== TEX30 (Testis expressed 30), Chlorocebus sabaeus ==

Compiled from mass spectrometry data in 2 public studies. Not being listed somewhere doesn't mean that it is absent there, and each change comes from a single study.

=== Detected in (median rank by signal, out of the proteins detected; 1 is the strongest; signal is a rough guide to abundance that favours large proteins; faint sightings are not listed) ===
- Vero E6 cells | rank 2100 of 6100 (1 study)
- Vero E6 cells (Chlorocebus sabaeus with Severe acute respiratory syndrome coronavirus 2) | rank 2700 of 6100 (1 study)
- COS-7 cells | rank 3300 of 7900 (1 study)